**ferredoxin--NADP(+) reductase (PA4615) in Pseudomonas aeruginosa**

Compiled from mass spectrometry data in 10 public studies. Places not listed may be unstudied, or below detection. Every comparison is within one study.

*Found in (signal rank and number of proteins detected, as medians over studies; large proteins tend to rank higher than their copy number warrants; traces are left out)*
- cultured cells (Pseudomonas aeruginosa with Pseudomonas phage WCHPA-P1)	#310 of 3400 (1 study)
- cultured cells (Pseudomonas aeruginosa with Pseudomonas phage phiKZ)	#1000 of 3000 (2 studies, 680 to 1300)
- cultured cells	#1000 of 3100 (8 studies, middle half 920 to 1200)
- intracellular in epithelial cells (Pseudomonas aeruginosa with Homo sapiens)	#2700 of 4200 (1 study)

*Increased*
- hydrogen peroxide (2 h) vs untreated 2 h control — Pseudomonas aeruginosa clinical isolate LESB58 grown in cation-adjusted Mueller-Hinton broth — 2.5× (n=4)

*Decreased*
- carbenicillin (4 h) vs untreated 4 h control — Pseudomonas aeruginosa clinical isolate LESB58 grown in cation-adjusted Mueller-Hinton broth — 1.7× (n=4)